# TG 15:0_18:1_20:4

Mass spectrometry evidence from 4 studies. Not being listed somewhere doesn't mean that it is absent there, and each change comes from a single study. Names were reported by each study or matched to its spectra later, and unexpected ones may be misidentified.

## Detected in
• Angus cells (Canis lupus familiaris); 1 study
• C2 cells (Canis lupus familiaris); 1 study
• CMT27 cells (Canis lupus familiaris); 1 study
• OSA8 cells (Canis lupus familiaris); 1 study
• bone (Homo sapiens); 1 study
• mPDAC1 cells (Mus musculus); 1 study
• pancreatic cancer cells (Mus musculus); 1 study
• bone marrow-derived macrophages (Mus musculus); 1 study

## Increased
• bone marrow-derived macrophages from mice | LPS plus IFNγ vs untreated | 9.9-fold (n=4)

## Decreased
• KrasG12D; Trp53-null mouse pancreatic ductal adenocarcinoma cells (mPDAC1) cultured in RPMI-1640 | lipid-depleted vs lipid-replete serum, in RPMI | 5.2-fold (n=3)
• KrasG12D; Trp53-null mouse pancreatic ductal adenocarcinoma cells (mPDAC1) cultured in TIFM | lipid-depleted vs lipid-replete serum, in TIFM | 13-fold (n=3)
• KrasG12D; Trp53-null mouse pancreatic ductal adenocarcinoma cells (mPDAC1) cultured in TIFM supplemented with 1.149 mM arginine | lipid-depleted vs lipid-replete serum, in TIFM + arginine | 7-fold (n=3)